# Rpl11, 60S ribosomal protein L11 in Cricetulus griseus [G3HMV2]

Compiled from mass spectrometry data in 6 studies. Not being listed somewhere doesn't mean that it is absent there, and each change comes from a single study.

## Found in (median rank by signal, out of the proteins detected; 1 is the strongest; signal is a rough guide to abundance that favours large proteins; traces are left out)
- CHO-K1 cells [no. 140 of 1900 (4 studies, 78 to 460)]
- CHO cells [no. 130 of 1100 (1 study)]

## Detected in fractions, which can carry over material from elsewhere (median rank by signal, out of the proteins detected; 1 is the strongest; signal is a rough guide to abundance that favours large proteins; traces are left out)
- CHO cells, culture medium [no. 390 of 1400 (1 study)]

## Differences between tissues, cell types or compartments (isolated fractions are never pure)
- small extracellular vesicles vs soluble host cell protein, late death phase, in Cricetulus griseus CHO-K1 cells: quantified only in EV late death (n=2)